**GAPC1 – Glyceraldehyde-3-phosphate dehydrogenase, Glycine max [Q2I0H4]**

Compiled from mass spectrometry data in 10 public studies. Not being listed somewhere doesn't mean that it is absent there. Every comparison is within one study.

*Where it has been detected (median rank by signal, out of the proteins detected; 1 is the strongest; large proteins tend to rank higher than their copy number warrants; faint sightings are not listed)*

seed; rank 29 of 1800 (2 studies, 28 to 30)
alternative protein food; rank 100 of 4300 (1 study)
leaf (Glycine max with Tetranychus urticae); rank 54 of 840 (1 study)
radicle; rank 130 of 3100 (1 study)
root; rank 270 of 5500 (1 study)
leaf; rank 240 of 1800 (3 studies, 230 to 530)
soy milk; rank 78 of 160 (1 study)

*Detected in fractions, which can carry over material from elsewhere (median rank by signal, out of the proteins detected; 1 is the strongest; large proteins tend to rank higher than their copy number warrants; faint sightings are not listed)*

seed, protein isolate; rank 19 of 220 (1 study)

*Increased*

first trifoliate leaves of soybean (Williams 82) seedlings grown hydroponically; low phosphate vs high phosphate: 1.7× (n=3)